**EUC1 (Transcription factor-like protein EUC1) in Saccharomyces cerevisiae [Q04461]**

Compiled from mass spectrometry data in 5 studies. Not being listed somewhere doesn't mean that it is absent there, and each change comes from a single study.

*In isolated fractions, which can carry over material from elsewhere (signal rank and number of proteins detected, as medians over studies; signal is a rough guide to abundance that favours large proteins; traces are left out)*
cultured cells, chromatin	no. 770 of 4600 (1 study)

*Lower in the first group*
chromatin fraction of alpha-factor G1-arrested Saccharomyces cerevisiae cells; Zeocin vs untreated, in wild-type cells: 1.6× (n=3)

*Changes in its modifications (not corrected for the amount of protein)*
S237 and/or S249 phosphorylation (Q04461): Saccharomyces cerevisiae BY4741 cells; starvation vs exponential growth: 2.2× lower (n=2)
T188 phosphorylation (Q04461): Saccharomyces cerevisiae cells grown in synthetic dextrose complete medium; rapamycin for 1 h vs untreated, in npr1 deletion cells: 1.7× higher (n=3)
T41 phosphorylation (Q04461): Saccharomyces cerevisiae wild-type cells grown in synthetic dextrose complete medium; nitrogen starvation vs exponential growth, wild type: 1.6× lower (n=6)